## DGDG 16:1_18:3

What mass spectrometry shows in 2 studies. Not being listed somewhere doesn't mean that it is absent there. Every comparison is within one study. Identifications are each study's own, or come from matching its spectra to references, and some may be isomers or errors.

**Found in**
aerial parts (Arabidopsis thaliana): 1 study
shoot (Arabidopsis thaliana): 1 study
fruit (Fragaria x ananassa): 1 study
leaf (Ocimum basilicum): 1 study
aerial parts (Oryza sativa): 1 study
aerial parts (Solanum melongena): 1 study